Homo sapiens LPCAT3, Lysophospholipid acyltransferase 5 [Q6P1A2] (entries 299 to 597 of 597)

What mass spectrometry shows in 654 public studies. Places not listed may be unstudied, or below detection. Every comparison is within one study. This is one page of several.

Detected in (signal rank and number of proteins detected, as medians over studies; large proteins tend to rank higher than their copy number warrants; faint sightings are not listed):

DAOY cells — no. 3600 of 7000 (1 study)
transplanted colon organoids — no. 2900 of 4700 (1 study)
urothelial tumoroids — no. 2700 of 3800 (1 study)
umbilical vein endothelial cells — no. 3200 of 5600 (2 studies, 3200 to 3300)
acute myeloid leukemia cells — no. 2800 of 4300 (1 study)
RKO cells — no. 3500 of 6700 (2 studies, 2800 to 4300)
NT2-D1 cells — no. 3000 of 4800 (1 study)
T47D cells — no. 3400 of 6200 (2 studies, 2500 to 4400)
limbal epithelial stem cells — no. 2800 of 4100 (1 study)
synovial fibroblasts — no. 3400 of 6000 (1 study)
A549 cells (Homo sapiens with Influenza A virus) — no. 4100 of 8800 (2 studies, 2900 to 5300)
ML-2 cells — no. 3300 of 5800 (1 study)
brain — no. 3500 of 6300 (1 study)
U-87 MG cells — no. 3900 of 7900 (2 studies, 3200 to 4600)
bone marrow mesenchymal stromal cells — no. 3100 of 4800 (2 studies, 2100 to 4100)
kidney tubulointerstitium — no. 3700 of 6800 (1 study)
cultured breast cell line — no. 3700 of 6900 (1 study)
A549-ACE2 cells (Homo sapiens with Severe acute respiratory syndrome-related coronavirus) — no. 3100 of 4800 (1 study)
dermal microvascular endothelial cells — no. 3700 of 6700 (2 studies, 3200 to 4100)
SU.86.86 cells — no. 4000 of 7900 (1 study)
lentoid bodies — no. 4200 of 8700 (1 study)
GAMG cells — no. 3800 of 7000 (2 studies, 3100 to 4400)
cancer cell lines — no. 3700 of 6600 (1 study)
A431 cells — no. 4000 of 8000 (2 studies, 3500 to 4500)
skin organoid epidermis — no. 3800 of 7100 (1 study)
mammary xenograft tumor (Homo sapiens with Mus musculus) — no. 4100 of 8100 (1 study)
organotypic epidermis — no. 3700 of 6700 (1 study)
induced neurons — no. 4000 of 7600 (3 studies, 3800 to 4500)
iPSC-derived retinal pigment epithelium — no. 4000 of 7600 (1 study)
pelvis — no. 3400 of 5400 (1 study)
NCI-H292 cells — no. 3600 of 6000 (1 study)
IMR-90 cells — no. 4000 of 7500 (1 study)
A375 cells — no. 3600 of 6100 (7 studies, 2500 to 4600)
SaOS-2 cells — no. 3900 of 7000 (1 study)
melanoma — no. 4000 of 7300 (1 study)
MFM223 and MDA-MB-231 cells — no. 3900 of 6900 (1 study)
BLM cells — no. 4100 of 7700 (1 study)
KM12L4a cells — no. 3500 of 5600 (1 study)
NB4 cells — no. 3600 of 6000 (1 study)
A549-hACE2 cells — no. 3900 of 6700 (1 study)
iPSC-derived midbrain progenitor cells — no. 3900 of 6700 (1 study)
A375R cells — no. 3600 of 5600 (1 study)
PLB-985 cells — no. 3700 of 5900 (1 study)
medulloblastoma — no. 4300 of 8200 (1 study)
EBC-1 cells — no. 4000 of 7100 (1 study)
A549-ACE2 cells (Homo sapiens with Severe acute respiratory syndrome coronavirus 2) — no. 3600 of 5500 (2 studies, 3000 to 4100)
MM1 cells — no. 3800 of 6400 (2 studies, 3400 to 4200)
MEL202 R625G-DEG cells — no. 4300 of 7900 (1 study)
SKOV3-IP1 cells — no. 3800 of 6300 (1 study)
A549-hACE2 cells (Homo sapiens with Severe acute respiratory syndrome coronavirus 2) — no. 4000 of 6700 (1 study)
medulloblastoma tumor — no. 4400 of 8300 (1 study)
articular chondrocytes — no. 4100 of 7200 (1 study)
THP-1 macrophages (Homo sapiens with Vaccinia virus) — no. 4100 of 7200 (1 study)
HAP1 cells — no. 4100 of 7100 (7 studies, 2900 to 5300)
LM3 cells — no. 3500 of 5300 (1 study)
BT-549 cells — no. 4100 of 7000 (1 study)
OCI-AML2 cells — no. 3800 of 6100 (1 study)
iPSC-derived astrocytes (Homo sapiens with JC polyomavirus) — no. 4300 of 7600 (1 study)
1BR3-hTERT cells — no. 4200 of 7400 (1 study)
HEL92.1.7 cells — no. 3800 of 5800 (1 study)
D283 Med cells — no. 4800 of 9600 (1 study)
HCCLM3 cells — no. 3800 of 5800 (1 study)
blastocyst — no. 3800 of 5800 (1 study)
liver endothelial cells — no. 4600 of 8400 (1 study)
1321N1 cells — no. 5200 of 11000 (1 study)
A549-ACE2 cells — no. 4000 of 6300 (1 study)
K029A cells — no. 4000 of 6300 (1 study)
iPSC-derived neural cells — no. 4600 of 8300 (1 study)
SIG-M5 cells — no. 3900 of 5800 (1 study)
blood outgrowth endothelial cells — no. 4700 of 8300 (1 study)
QBI-293 cells — no. 4300 of 7000 (1 study)
OCI-Ly1 cells — no. 4600 of 7900 (1 study)
neural stem cells — no. 4800 of 8400 (2 studies, 4000 to 5600)
PANC-1 cells — no. 4800 of 8400 (3 studies, 3400 to 5500)
cervical squamous cell carcinoma cells — no. 4200 of 6300 (1 study)
HFFF-TERT fibroblasts (Homo sapiens with human cytomegalovirus) — no. 4000 of 5800 (1 study)
OCI-AML5 cells — no. 4000 of 5900 (1 study)
MM6 cells — no. 4100 of 5900 (1 study)
SNU-387 cells — no. 4200 of 6300 (2 studies, 3200 to 5200)
OCI-AML3 cells — no. 4100 of 6000 (1 study)
MCF7 and T47D cells — no. 4600 of 7400 (1 study)
osteoblasts — no. 4500 of 7100 (1 study)
endothelial colony forming cells — no. 4900 of 8300 (1 study)
pancreatic neuroendocrine neoplasm — no. 4500 of 7000 (1 study)
foreskin fibroblasts — no. 5100 of 9000 (1 study)
ARPE-19 cells — no. 4400 of 6600 (2 studies, 3200 to 5600)
iPSC-derived neuronal cells — no. 4800 of 7600 (1 study)
LS180 cells — no. 5800 of 11000 (1 study)
neural progenitor cells — no. 4500 of 6500 (2 studies, 4000 to 4900)
Ramos cells — no. 4500 of 6600 (1 study)
SK-MEL-2 cells — no. 5000 of 8000 (1 study)
WM239A cells — no. 4700 of 7200 (1 study)
bone marrow mesenchymal stem cells — no. 4700 of 7100 (1 study)
HMC3 cells — no. 5000 of 8100 (2 studies, 4900 to 5100)
cardiac endothelial cells — no. 5100 of 8400 (1 study)
H460 cells — no. 4500 of 6500 (1 study)
lymphoma cell lines — no. 5500 of 9100 (1 study)
SK-MEL-147 cells — no. 5100 of 8000 (1 study)
SW1990 cells — no. 4900 of 7000 (1 study)
OPM-2 cells — no. 5300 of 8100 (1 study)
kidney endothelial cells — no. 5400 of 8500 (1 study)
Flp-In 293 cells — no. 5200 of 7700 (1 study)
brain endothelial cells — no. 5500 of 8500 (1 study)
lung endothelial cells — no. 5500 of 8500 (1 study)
kidney tubular epithelial cells — no. 5800 of 9200 (1 study)
aortic endothelial cells — no. 5600 of 8600 (1 study)
HFFF-TERT fibroblasts (Homo sapiens with Human betaherpesvirus 5) — no. 5400 of 7800 (1 study)
JJN-3 cells — no. 5700 of 8400 (1 study)
SK-MEL-28 cells — no. 7100 of 11000 (1 study)

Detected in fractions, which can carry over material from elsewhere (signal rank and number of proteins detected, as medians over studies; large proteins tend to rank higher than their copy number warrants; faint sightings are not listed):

adipocytes, mitochondria — no. 110 of 2000 (1 study)
RT4 cells, amyloid fraction — no. 110 of 1300 (1 study)
lung, extracellular vesicles — no. 180 of 1800 (1 study)
Caco-2 cells, membranes — no. 300 of 2600 (1 study)
liver, microsomes — no. 410 of 3800 (1 study)
NB-EBC1 cells, plasma membrane — no. 500 of 5000 (1 study)
neuroblastoma xenograft, plasma membrane — no. 570 of 4400 (1 study)
U2OS cells, mitochondria-enriched membranes — no. 630 of 3900 (1 study)
HT-1197 cells, amyloid fraction — no. 390 of 1500 (1 study)
HEK293T cells, REEP5-positive ER membrane vesicles — no. 630 of 3700 (1 study)
U2OS cells, mitochondrial membranes — no. 640 of 3600 (1 study)
HEK293 cells, mitochondria — no. 1100 of 7000 (2 studies)
A549 cells, early endosomes (Homo sapiens with Influenza A virus) — no. 1100 of 7400 (1 study)
kidney tubulointerstitium, cellular fraction — no. 600 of 2000 (1 study)
SK-BR-3 cells, membranes — no. 670 of 2500 (1 study)
A549 cells, late endosomes (Homo sapiens with Influenza A virus) — no. 1100 of 7200 (1 study)
Kelly cells, plasma membrane — no. 910 of 3400 (1 study)
glioblastoma cells, mitochondria-associated membranes — no. 1400 of 7500 (1 study)
induced pluripotent stem cells, mitochondria-enriched membranes — no. 950 of 3300 (1 study)
NLF cells, plasma membrane — no. 1100 of 4300 (1 study)
liver, low-speed pellet — no. 1100 of 3600 (1 study)
retinal pigment epithelium, mitochondria-enriched fraction — no. 1200 of 4100 (1 study)
SK-N-BE(2)-C cells, plasma membrane — no. 1300 of 4900 (1 study)
metastatic melanoma tissue, extracellular vesicles — no. 1800 of 6000 (1 study)

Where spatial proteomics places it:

endoplasmic reticulum — Flp-In 293 cells, MRC-5 cells, liver, HEK293 cells, SGBS adipocytes, iNeurons, CFBE41o- cells, A549 cells

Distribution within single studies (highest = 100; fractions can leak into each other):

biliary tract cancer cell lines 100, upper aerodigestive tract cancer cell lines 87, soft tissue cancer cell lines 84, urinary tract cancer cells 78, down to thyroid cancer cells 36
hepatocytes 100, Kupffer cells 34, hepatic stellate cells 8, liver sinusoidal endothelial cells 4
embryonic stem cells 100, embryoid bodies 72, foreskin fibroblasts 51
embryonic stem cells 100, embryoid bodies 89, foreskin fibroblasts 51
ME-1 cells 100, HL-60 cells 95, PL-21 cells 69, KG-1a cells 67, down to EOL-1 cells 17
COG-LL-394h cells 100, COG-LL-355h cells 84, BE-13 cells 81, TALL-104 cells 61, down to CCRF-CEM cells 23
Caco-2 cells membranes 100, SK-BR-3 cells membranes 44, PNT2 cells membranes 23
induced pluripotent stem cells 100, iPSC-derived endothelial cells 49, HUVEC 30
CAL-33 cells 100, Jurkat cells 54, SK-N-AS cells 54, HEK293T cells 36
U2OS cells 100, HCT116 cells 73, HEK293T cells 51, RPE1 cells 41
HuH-6 cells 100, HepG2 cells 90, Hep3B cells 84, PLC/PRF/5 cells 78, down to SNU-182 cells 18
LPS141 cells 100, NCI-H1975 cells 79, NCI-H2030 cells 67, A431 cells 59, down to SK-MEL-147 cells 22
AsPC-1 cells 100, MIA PaCa-2 cells 66, HPAC cells 49, PANC-1 cells 42, down to SW1990 cells 16
HepG2 cells 100, LNCaP cells 53, MCF7 cells 48, RKO cells 45, down to HEK293 cells 3
Huh-6 cells 100, HepG2 cells 90, Hep3B cells 84, PLC/PRF/5 cells 77, down to PH5CM-LTb1 cells 16
astrocytes 100, GIN28 cells 61, GIN31 cells 47, GIN8 cells 28
CaOV3 cells 100, A2780 cells 45, OVSAHO cells 44, IGROV1 cells 43, down to ES-2 cells 32
MOLM-16 cells 100, NOMO-1 cells 23, K562 cells 20
fractions of HEK293T cells: REEP5-positive ER membrane vesicles 100, microsomes 16, whole 8
fractions of HEK293T cells: SEC61b-positive ER membrane vesicles 100, microsomes 6, whole 3
fractions of MDA-MB-231 cells: motile vesicles 100, blebbisomes 47, large extracellular vesicles 46, small extracellular vesicles 5

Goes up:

6 Gy irradiation (48 h) vs untreated, in PBRM1 knockout cells [human 1BR3-hTERT immortalized fibroblasts]: 2.1× (n=2)
3D culture vs 2D adherent culture, control shGFP cells [human A673 Ewing sarcoma cells]: 1.4× (n=3)
adipogenic differentiation (14 days) vs undifferentiated [human bone marrow-derived mesenchymal stromal cells expanded in culture]: 3.3× (n=5)
alpha variant SARS-CoV-2 (7 days) vs not infected [human Calu-3 lung adenocarcinoma cells]: 1.3× (n=3)
cortical organoids (BrainPhys medium) vs undifferentiated iPSCs [10-week cortical organoids differentiated from human induced pluripotent stem cells vs human induced pluripotent stem cells (UCLiOO017-A-1 line)]: 1.9× (n=3)
Torin plus ATR inhibitor vs Torin alone [cultured human cells (FamC set)]: 1.3× (n=4)
Torin plus ATR inhibitor vs Torin alone [cultured human cells (FamB set)]: 1.3× (n=4)
rosiglitazone vs solvent control [adipocytes differentiated in culture from stromal vascular fraction cells of human subcutaneous adipose tissue]: 13× (n=7)
5 µM FRB44 vs untreated [patient-derived GNS166 glioma stem cells cultured as adherent neural stem cell cultures]: 1.9× (n=4)
5 µM FRB56 vs untreated [patient-derived GNS166 glioma stem cells cultured as adherent neural stem cell cultures]: 2.2× (n=4)
YRDC knockdown vs control knockdown, both in high threonine medium [human GSC456 glioblastoma stem cells]: 1.9× (n=4)
TM9SF2 knockdown vs non-targeting shRNA control [human H460 lung cancer cells]: 1.5× (n=3)
gefitinib-resistant HCC827/GR vs parental HCC827 [human HCC827 lung adenocarcinoma cells]: 4.9× (n=3)
hypoxia (1% O2, 1 week) vs normoxia (21% O2) [human HEK293 wild-type cells]: 1.5× (n=3)
NDUFB10 knockout vs wild type [human HEK293T cells]: 1.7× (n=3)
Zika virus infection vs mock, in empty-vector control cells [human Huh7.5 hepatoma cells transduced with lentivirus]: 2.2× (n=4)
dengue virus 2 infection vs mock, in empty-vector control cells [human Huh7.5 hepatoma cells transduced with lentivirus]: 1.9× (n=5)
replicative senescent vs proliferative [NP-40-insoluble fraction of human IMR90 lung fibroblasts]: 1.5× (n=4)
replicative senescent vs proliferative, both ATP-supplemented [NP-40-insoluble fraction of human IMR90 lung fibroblasts]: 1.8× (n=4)
Inflachromene (5 days) vs untreated [proliferative early-passage human IMR90 lung fibroblasts]: 1.9× (n=3)
serum starvation (0.01% FBS, 1 day) vs complete medium [proliferative early-passage human IMR90 lung fibroblasts]: 1.8× (n=3)
induced hepatocytes vs iPSCs, both control [induced hepatocytes differentiated from human iPSCs in culture vs human induced pluripotent stem cells]: 2.9× (n=5)
day 1 vs day 0 of neuronal differentiation [H9 human embryonic stem cells differentiating into induced neurons by NGN2 induction]: 1.3× (n=2)
day 2 vs day 0 of neuronal differentiation [H9 human embryonic stem cells differentiating into induced neurons by NGN2 induction]: 1.3× (n=2)
FAM134A/B/C triple knockout vs wild type [day-12 induced neurons derived from human H9 embryonic stem cells]: 1.4× (n=3)
day 5 vs day 3 of doxycycline-induced NGN3 differentiation [human NGN3-inducible iPSC-derived neurons (NGN3m line) differentiated in culture]: quantified only in Day 5 (n=3)
day 4 of differentiation vs day 0 iPSCs [human Ff-I01 iPSCs differentiated into hepatocyte-like cells in 2D culture]: 2× (n=2)
day 7 of differentiation vs day 0 iPSCs [human Ff-I01 iPSCs differentiated into hepatocyte-like cells in 2D culture]: 2.4× (n=3)
day 9 of differentiation vs day 0 iPSCs [human Ff-I01 iPSCs differentiated into hepatocyte-like cells in 2D culture]: 2.8× (n=3)
day 11 of differentiation vs day 0 iPSCs [human Ff-I01 iPSCs differentiated into hepatocyte-like cells in 2D culture]: 3.3× (n=3); this study has 3 more such comparisons
apical-out suspension culture vs Matrigel culture, both in differentiation medium for 6 days [human jejunal enteroids derived from adult stem cells]: 3× (n=4)
differentiation day 2 (48 h) vs proliferating myoblasts (day -1) [immortalized human KM155C25 skeletal muscle satellite cells]: 1.4× (n=3)
differentiation day 3 (72 h) vs proliferating myoblasts (day -1) [immortalized human KM155C25 skeletal muscle satellite cells]: 1.7× (n=3)
differentiation day 4 (96 h) vs proliferating myoblasts (day -1) [immortalized human KM155C25 skeletal muscle satellite cells]: 1.9× (n=3)
aortic valve stenosis vs mitral valve regurgitation [left ventricular myocardial tissue of human adults]: 1.5× (n=17)
LNCaP prostate cancer cells vs benign RWPE-1 cells, both in MEM [human LNCaP prostate cancer cells vs human RWPE-1 benign prostate epithelial cells]: 2.1× (n=3)
tamoxifen-resistant (TAMR) vs parental, both serum-starved and unstimulated [human MCF7 breast cancer cells]: 4× (n=3)
long-term estrogen-deprived (LTED) cells in their own estrogen-free medium vs parental cells in normal medium [human MCF7 breast cancer cells]: 2.1× (n=3)
tamoxifen-resistant (TAMR) cells with 4-hydroxytamoxifen vs parental cells in normal medium [human MCF7 breast cancer cells]: 5.3× (n=3)
long-term estrogen deprivation vs parental regular medium [human MCF7 breast cancer cells]: 1.9× (n=3)
palbociclib (7 days) vs DMSO, in serum-containing medium [human MDA-MB-231 breast cancer cells]: 1.9× (n=2)
palbociclib (7 days) vs DMSO, serum-free medium for the last 24 h [human MDA-MB-231 breast cancer cells]: 1.6× (n=3)
COX4I1 sgRNA vs control sgRNA [mitochondria isolated from human MOLM-13 Cas9-expressing leukemia cells]: 1.3× (n=3)
day 120 vs day 40 in hSYN1::dTomato+ neurons [hSYN1::dTomato-positive cells FACS-sorted from telencephalic organoids grown from human H9 dual reporter stem cells]: 1.5× (n=3)
doxycycline-induced CDS2 knockout vs DMSO vehicle [human OMM2.5 uveal melanoma cells expressing Cas9 with a doxycycline-inducible CDS2 sgRNA]: 1.4× (n=3)
RMC-7977 (168 h) vs DMSO [human PANC-1 pancreatic cancer cells]: 1.6× (n=3)
sotorasib (3 days) vs DMSO [human pancreatic ductal adenocarcinoma cells]: 1.8× (n=3)
JWJ-01-306 (3 days) vs DMSO [human pancreatic ductal adenocarcinoma cells]: 1.8× (n=3)
sotorasib plus JWJ-01-306 vs sotorasib alone (3 days) [human pancreatic ductal adenocarcinoma cells]: 1.5× (n=3)
JWJ-01-306 (5 days) vs DMSO [human pancreatic ductal adenocarcinoma cells]: 1.7× (n=3)
sotorasib plus JWJ-01-306 vs sotorasib alone (5 days) [human pancreatic ductal adenocarcinoma cells]: 2.3× (n=3)
5 uM brequinar (24 h) vs DMSO [human PaTu-8988T pancreatic cancer cells]: 1.5× (n=3)
PDIA1 knockdown vs scrambled control [human prostate cancer cells]: 2.2× (n=5)
day 8 vs day 0 of neuronal induction, 3D culture [human ReNcell neural stem cells differentiated into neurons]: 1.5× (n=2)
day 18 vs day 0 of neuronal induction, 3D culture [human ReNcell neural stem cells differentiated into neurons]: 1.7× (n=2)
10 µM TCBPS vs DMSO (8 days) [in vitro differentiated human SGBS adipocytes]: 1.6× (n=4)
differentiated vs undifferentiated, wild type [human SH-SY5Y neuroblastoma cells]: 2.5× (n=3)
heterozygous USP7 knockout vs wild type, undifferentiated [human SH-SY5Y neuroblastoma cells]: 1.7× (n=3)
differentiation for 10 days vs undifferentiated, wild type [human SH-SY5Y neuroblastoma cells]: 2.3× (n=3)
MZ1-resistant vs parental [human SUM159 breast cancer cells]: 1.7× (n=4)
hypoxia vs normoxia, both at pH 7.4 [human SW1222 colorectal cancer cells]: 1.9× (n=3)
MVA infection (12 h) vs mock-infected (12 h) [PMA-differentiated human THP-1 macrophages]: 1.4× (n=2)
PMA-differentiated M0 macrophages vs undifferentiated THP-1 monocytes [PMA-differentiated human THP-1 macrophages vs human THP-1 cells]: 1.8× (n=3)
DON plus prostratin vs untreated [human U937 promonocytic cells]: 1.4× (n=3)
reconditioning with whole blood vs decellularized [tissue-engineered human veins]: 5.3× (n=15)
aging vs control [human WI-38 fibroblast cells]: 2.3×

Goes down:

long-term zinc treatment vs untreated [human 22Rv1 prostate cancer cells]: 1.7× (n=3)
BRAF-inhibitor-resistant A375R vs parental A375, both DMSO-treated [BRAF-inhibitor-resistant human A375R melanoma cells selected with PLX4032 vs human A375 melanoma cells]: 1.6× (n=4)
ulcerative colitis affected area vs control [ascending colon biopsies from pediatric patients]: 3.2× (n=30)
EBV infection (2 days) vs uninfected [primary B cells isolated from human peripheral blood and cultured]: 1.3× (n=3)
day 43 vs day 0 of differentiation [human cerebral organoids derived from stem cells]: 1.4× (n=4)
colon tumour vs non-tumour mucosa [extracellular vesicles isolated from the interstitium of human colon tissue]: 1.4× (n=10)
Torin vs DMSO [cultured human cells (FamC set)]: 1.4× (n=4)
embryoid body differentiation vs undifferentiated stem cells [embryoid bodies differentiated from human H9 embryonic stem cells vs human H9 embryonic stem cells]: 1.4× (n=3)
indisulam (24 h) vs DMSO [human HCT116 cells]: 1.9× (n=6)
chronic heat stress 39 °C for 1 day vs 37 °C, wild type [human HEK293T cells]: 2.1× (n=3)
miR-34a vs negative control siRNA [human HEK293T cells]: 1.3× (n=5)
abasic-modified miR-34a vs negative control siRNA [human HEK293T cells]: 1.3× (n=5)
HNF4A DNA-binding domain deletion vs wild type, at day 9 [hepatic progenitor cells (day 9 of differentiation) derived from human embryonic stem cells]: 1.6× (n=4)
HNF4A DNA-binding domain deletion vs wild type, at day 16 [immature hepatocytes (day 16 of differentiation) derived from human embryonic stem cells]: 2.7× (n=4)
Ngn2-induced neurons (18 days) vs hiPSCs [human hiPSC-derived Ngn2-induced neurons vs human hiPSCs]: 1.9× (n=2)
hepatocellular carcinoma tumor vs adjacent non-tumor tissue [liver tissue from patients with hepatocellular carcinoma]: 1.6× (n=124)
lymphocyte-rich hepatocellular carcinoma vs adjacent normal tissue [formalin-fixed paraffin-embedded liver tissue from patients with hepatocellular carcinoma]: 1.5× (n=13)
severe alcohol-related hepatitis vs healthy liver [RIPA-soluble protein fraction of human liver tissue]: 1.7× (n=11)
lung tumor vs normal tumor-adjacent tissue [lung tissue of non-small cell lung cancer patients]: 2× (n=25)
formalin-fixed paraffin-embedded vs fresh frozen preservation [WHO grade I meningioma tumour tissue from patients]: 1.9× (n=8)
CAF-induced MDSC vs immature dendritic cells [monocyte-derived myeloid cells from healthy human blood donors]: 2.8× (n=3)
pancreatoblastoma vs normal [formalin-fixed paraffin-embedded pancreas tissue from people]: 2.8× (n=9)
pancreatic ductal adenocarcinoma vs normal [formalin-fixed paraffin-embedded pancreas tissue from people]: 1.8× (n=9)
pancreatoblastoma vs acinar cell carcinoma [formalin-fixed paraffin-embedded pancreas tissue from people]: 2.8× (n=10)
compound T (48 h) vs DMSO [human PC3 cells]: 4.1× (n=3)
β-boswellic acid (50 µM, 48 h) vs untreated [human PC-3 prostate cancer cells]: 2.3× (n=3)
JNJ-64619178 plus indisulam (96 h) vs DMSO [human PSN1 pancreatic cancer cells]: 1.5× (n=8)
48 h after enzymatic dissociation vs undissociated monolayer [human induced pluripotent stem cell-derived retinal pigment epithelium monolayers]: 1.4× (n=3)
10 µM TBBPA vs DMSO (4 days) [in vitro differentiated human SGBS adipocytes]: 6.7× (n=4)
10 µM TCBPA vs DMSO (4 days) [in vitro differentiated human SGBS adipocytes]: 3.9× (n=4)
10 µM TBBPA vs DMSO (8 days) [in vitro differentiated human SGBS adipocytes]: 19× (n=4)
10 µM TCBPA vs DMSO (8 days) [in vitro differentiated human SGBS adipocytes]: 11× (n=4)
8 weeks of endurance training (resting biopsy) vs baseline resting [vastus lateralis muscle biopsies of sedentary adults with overweight or obesity]: 1.8× (n=25)
VZV infection (22 h) vs uninfected [human SK-N-BE2 neuroblastoma cells]: 1.7× (n=4)

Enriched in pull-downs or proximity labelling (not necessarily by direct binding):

HA-SARS-CoV-2 NSP6 pull-down vs control pull-down [anti-HA pull-downs from human A549 cells expressing HA-tagged viral proteins]: quantified only in SARS2 NSP6 (n=4)
FLAG-PLIN5 pull-down vs FLAG-β-Gal pull-down [anti-FLAG pull-downs from human AC16 cardiomyocytes]: quantified only in PLIN5 wt IP (n=3)
x-alk-IAA probe with UV vs DMSO vehicle [neutravidin pull-downs of clicked probe-labeled proteins from human epithelial cancer cells]: 10× (n=4)
x-alk-IAA probe with UV vs without UV [neutravidin pull-downs of clicked probe-labeled proteins from human epithelial cancer cells]: 13× (n=4)
x-alk-TA probe with UV vs without UV [neutravidin pull-downs of clicked probe-labeled proteins from human epithelial cancer cells]: 6.3× (n=4)
RPAP3 BioID vs EGFP BioID, with FBS [streptavidin pull-downs of BioID-labelled proteins from human Flp-In T-REx 293 cells]: 2× (n=3)
ADAR1 p150 EAA mutant bait vs GFP control bait, no interferon [tagged-bait pull-downs from human Flp-In T-REx 293 cells]: quantified only in p150 EAA untreated (n=3)
ADAR1 p110 EAA mutant bait vs GFP control bait, interferon treated [tagged-bait pull-downs from human Flp-In T-REx 293 cells]: quantified only in p110 EAA IFN (n=3)
wild-type envelope pull-down vs control pull-down [anti-FLAG pull-downs from human HaCaT keratinocytes expressing FLAG-tagged dengue virus envelope protein]: 8× (n=3)
E273T envelope pull-down vs control pull-down [anti-FLAG pull-downs from human HaCaT keratinocytes expressing FLAG-tagged dengue virus envelope protein]: 12× (n=3)
wild-type GCase pull-down vs empty vector control [anti-FLAG pull-downs from human Flp-In T-REx HEK293 cells inducibly expressing V5-FLAG-tagged GCase or empty vector]: 3.8× (n=2)
E326K GCase pull-down vs empty vector control [anti-FLAG pull-downs from human Flp-In T-REx HEK293 cells inducibly expressing V5-FLAG-tagged GCase or empty vector]: 4.1× (n=2)
L444P GCase pull-down vs empty vector control [anti-FLAG pull-downs from human Flp-In T-REx HEK293 cells inducibly expressing V5-FLAG-tagged GCase or empty vector]: 3.8× (n=2)
SLC6A8 wild-type pull-down vs GFP alone [Strep-Tactin pull-downs from human HEK293 Jump-In cells expressing Strep-HA tagged bait]: quantified only in SLC6A8 WT (n=2)
EMC1-myc (Bpa variants) pull-down vs empty vector control [anti-myc pull-downs from human HEK293T cells]: quantified only in EMC1-myc Bpa (n=4)
FLAG-STREP-Elongin-C/MYC-Elongin-B pull-down vs FLAG-STREP empty vector pull-down [anti-FLAG/STREP affinity purifications from human HEK293T cells]: quantified only in Elongin-C bait (n=3)
ER-tag anti-HA IP vs control-tag IP [human HEK293T cells expressing EMC3-mScarlet epitope-tag constructs]: quantified only in ER IP (n=3)
wild-type envelope pull-down vs control pull-down [anti-FLAG pull-downs from human Huh7 cells expressing FLAG-tagged dengue virus envelope protein]: 11× (n=3)
E273T envelope pull-down vs control pull-down [anti-FLAG pull-downs from human Huh7 cells expressing FLAG-tagged dengue virus envelope protein]: 12× (n=3)
probe 1 vs Navtemadlin alone without probe [streptavidin-enriched proteins from human SJSA-1 cells photo-crosslinked with clickable probes]: quantified only in Probe 1 (n=4)
probe 2 vs Navtemadlin alone without probe [streptavidin-enriched proteins from human SJSA-1 cells photo-crosslinked with clickable probes]: quantified only in Probe 2 (n=4)
OB-b3 probe (1 µM) vs null probe (20 µM) [biotin-azide Neutravidin pull-downs of photo-crosslinked probe-labelled proteins from human SJSA-1 cells]: 2.2× (n=4)
OB-b3 probe vs parent compound OB-b alone [streptavidin-type (NeutrAvidin) enrichment of probe-labelled proteins from human SJSA-1 cells]: quantified only in probe (n=4)
probe PP-2 vs parent compound without probe [biotin-neutravidin enrichments of photo-crosslinked, clicked proteins from human SJSA-1 osteosarcoma cells]: quantified only in probe (n=4)
YFP-PML pull-down vs wild-type control pull-down, both untreated [anti-GFP nanobody pull-downs from nuclear extracts of human U2OS cells]: 12× (n=4)
YFP-PML pull-down vs wild-type control pull-down, both treated with 1 uM arsenic for 2 h [anti-GFP nanobody pull-downs from nuclear extracts of human U2OS cells]: 15× (n=4)
GFP-FAM134B pull-down vs GFP alone [anti-GFP pull-downs from human U2OS cells]: quantified only in FAM134B DMSO (n=3)
Cav-1 pull-down vs IgG isotype control pull-down [anti-Cav-1 pull-downs from human XG-21 myeloma cells vs anti-IgG isotype control pull-downs from human XG-21 myeloma cells]: quantified only in Cav-1 IP (n=5)

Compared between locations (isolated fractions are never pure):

membrane/organelle fraction vs cytosol, resting cells [Homo sapiens CD4+ T cells]: 6.2× higher (n=3)
foreskin fibroblasts vs H9 embryonic stem cells [Homo sapiens]: 2× lower (n=3)
foreskin fibroblasts vs HS980 embryonic stem cells [Homo sapiens]: 1.9× lower (n=3)
immortalized HCMEC/D3 cells vs primary HBMVEC [Homo sapiens]: 1.6× higher (n=3)
microsomes vs cell lysate [human HEK293T cells expressing cleavable epitope-tagged REEP5]: 1.7× higher (n=3)
hepatic stellate cells vs hepatocytes [Homo sapiens]: 10× lower (n=3)
HepG2 cells vs PH5CH hepatocytes [Homo sapiens]: 3.3× higher (n=3)
Huh-7 Lunet hepatoma cells vs HEK293 cells [Homo sapiens]: 4.7× higher (n=4)
HUVECs vs iPSCs [Homo sapiens]: 3.2× lower (n=3)
hiPS cells vs HEK293 cells, both carrying inducible KRAB-dCas9 [Homo sapiens]: 5.8× higher (n=3)
KURAMOCHI vs CAOV3 cells [Homo sapiens]: 2.8× lower (n=6)
liver sinusoidal endothelial cells vs hepatocytes [Homo sapiens]: 22× lower (n=3)
MoVes vs small EVs [extracellular vesicles from human MDA-MB-231 breast cancer cells]: 23× higher (n=3)
nucleus vs cytosol [human neural stem cells]: 1.6× higher (n=4)
islets vs exocrine tissue, non-pregnant [Homo sapiens]: 1.5× lower (n=6)
fibroblast-like synoviocytes vs mesenchymal stromal cells [Homo sapiens]: 1.7× higher (n=5)